== Caenorhabditis elegans WBGene00014176 – DUF155 domain-containing protein ==

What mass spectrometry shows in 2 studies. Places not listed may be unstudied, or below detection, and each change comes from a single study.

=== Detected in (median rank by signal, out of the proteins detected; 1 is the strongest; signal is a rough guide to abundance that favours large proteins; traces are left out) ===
gravid adult	rank 1600 of 3400 (1 study)

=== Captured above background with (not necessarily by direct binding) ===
UNC-45-miniTurbo proximity labelling vs UNC-45-FLAG negative control, in streptavidin pull-downs from young adult Caenorhabditis elegans with transgenes expressed in body wall muscle: quantified only in UNC-45 miniTurbo (n=5)
UNC-45-miniTurbo proximity labelling vs muscle cytosolic TurboID, in streptavidin pull-downs from young adult Caenorhabditis elegans with transgenes expressed in body wall muscle: quantified only in UNC-45 miniTurbo (n=5)